FTH1 (Ferritin), Canis lupus

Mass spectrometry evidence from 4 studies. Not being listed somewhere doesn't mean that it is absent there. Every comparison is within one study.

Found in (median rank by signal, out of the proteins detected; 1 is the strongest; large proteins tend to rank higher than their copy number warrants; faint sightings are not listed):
- mammary tumor [#57 of 2000 (1 study)]
- SI-6 cells (Canis lupus familiaris with Influenza A virus) [#790 of 1300 (1 study)]

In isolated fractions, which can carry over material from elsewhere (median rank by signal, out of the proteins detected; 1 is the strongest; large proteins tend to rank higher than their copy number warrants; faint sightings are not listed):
- cerebrospinal fluid, SEC fraction 5 [#200 of 1200 (1 study)]
- cerebrospinal fluid, SEC fraction 4 [#290 of 1100 (1 study)]
- distal colon, mucus [#640 of 3600 (1 study)]
- proximal colon, mucus [#720 of 3200 (1 study)]
- cecum, mucus [#740 of 2700 (1 study)]

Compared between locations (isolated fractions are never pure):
- SEC fraction 3 vs SEC fraction 5 — pooled cerebrospinal fluid from dogs — 12x lower (n=3)